# Sus scrofa MTX2 – Metaxin-2

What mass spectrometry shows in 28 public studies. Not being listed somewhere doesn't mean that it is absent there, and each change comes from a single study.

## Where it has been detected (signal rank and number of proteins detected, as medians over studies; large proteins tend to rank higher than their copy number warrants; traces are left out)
- longissimus dorsi muscle: #660 of 5100 (1 study)
- right atrium: #710 of 5200 (1 study)
- left atrium: #770 of 5200 (1 study)
- anterior pituitary cells: #900 of 6400 (1 study)
- heart left ventricle: #610 of 2400 (2 studies, 370 to 860)
- heart: #600 of 1700 (3 studies, 380 to 630)
- right ventricle: #1000 of 5000 (1 study)
- muscle satellite cells: #780 of 2700 (1 study)
- heart: #560 of 1400 (1 study)
- endometrium: #1300 of 5100 (1 study)
- sperm: #750 of 1700 (1 study)
- duodenum: #1100 of 3500 (1 study)
- skeletal muscle: #780 of 1800 (4 studies, 480 to 1200)
- proximal colon: #1100 of 3500 (1 study)
- vocal fold: #780 of 1600 (1 study)
- sperm: #900 of 1800 (1 study)
- kidney: #1300 of 3300 (1 study)
- left ventricle: #1600 of 5000 (1 study)
- skeletal muscle (thigh): #930 of 1700 (1 study)
- caudate nucleus: #1600 of 5100 (1 study)
- pancreatic ductal organoids: #2100 of 8300 (1 study)
- cecum: #1300 of 3500 (1 study)
- skeletal muscle (upper arm): #920 of 1600 (1 study)
- liver: #2000 of 5600 (1 study)
- peripheral blood mononuclear cells: #1600 of 2800 (1 study)
- cerebral cortex: #2100 of 4600 (1 study)
- granulosa cells: #1900 of 3700 (2 studies, 1700 to 2200)
- lung lower lobe: #2000 of 3200 (1 study)
- adenohypophysis: #1800 of 2600 (1 study)
- pancreas: #2900 of 6500 (2 studies)
- lung upper lobe: #2000 of 2900 (1 study)
- lung: #3400 of 6100 (1 study)